Title: Sus scrofa PYCR1 (Pyrroline-5-carboxylate reductase)

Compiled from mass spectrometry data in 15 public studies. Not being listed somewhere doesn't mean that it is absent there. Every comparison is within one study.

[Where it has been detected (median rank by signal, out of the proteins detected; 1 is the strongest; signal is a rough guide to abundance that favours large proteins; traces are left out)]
* anterior pituitary cells  no. 380 of 6400 (1 study)
* pancreas  no. 750 of 6500 (2 studies, 320 to 1200)
* articular cartilage  no. 240 of 520 (1 study)
* longissimus dorsi muscle  no. 1000 of 5100 (1 study)
* pancreatic ductal organoids  no. 1500 of 8300 (1 study)
* airway leukocytes  no. 860 of 2400 (1 study)
* IPEC-J2 cells (Sus scrofa with Salmonella enterica)  no. 860 of 2100 (1 study)
* IPEC-J2 cells  no. 860 of 2000 (1 study)
* distal colon  no. 1300 of 3200 (1 study)
* endometrium  no. 1700 of 5100 (1 study)
* ileum  no. 1400 of 3300 (1 study)
* stomach pylorus  no. 1500 of 3000 (1 study)
* breast  no. 1300 of 2200 (1 study)
* granulosa cells  no. 1700 of 3100 (1 study)
* skeletal muscle  no. 1800 of 3000 (1 study)
* liver  no. 2600 of 5600 (1 study)
* jejunum  no. 2200 of 3500 (1 study)
* cecum  no. 2400 of 3500 (1 study)

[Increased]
* PEDV infection vs uninfected control, in jejunum of 7-day-old piglets: 1.9x (n=7)
* Duchenne muscular dystrophy model (DMD exon 52 deletion) vs wild type, in skeletal muscle (tibialis cranialis) of 3.5-month-old pigs: 2x (n=3)

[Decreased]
* 6 months vs 0 months old, small-body Lijiang pigs, in longissimus dorsi muscle of small-body Lijiang pigs: 13x (n=3)
* small-body vs large-body Lijiang pigs at 6 months, in longissimus dorsi muscle of small-body Lijiang pigs vs longissimus dorsi muscle of large-body Lijiang pigs: 5.1x (n=3)